**Arabidopsis thaliana CYP81D1 (Cytochrome P450 81D1)**

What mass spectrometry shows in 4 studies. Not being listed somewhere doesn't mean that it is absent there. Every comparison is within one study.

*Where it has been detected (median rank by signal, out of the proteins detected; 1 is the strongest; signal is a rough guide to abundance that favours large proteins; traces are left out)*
* whole plant [no. 7100 of 10000 (1 study)]

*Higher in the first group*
* jasmonic acid vs control medium [chromatin-enriched fraction of 5-day-old etiolated Arabidopsis thaliana Col-0 seedling shoots]: quantified only in WT JA (n=2)
* var1-1 mutant vs wild type, under cold stress at 12 °C [whole Arabidopsis thaliana plants]: 3.2× (n=3)
* nitrogen starvation vs control with nitrogen, in atg5 knockout [Arabidopsis thaliana plants]: 13× (n=4)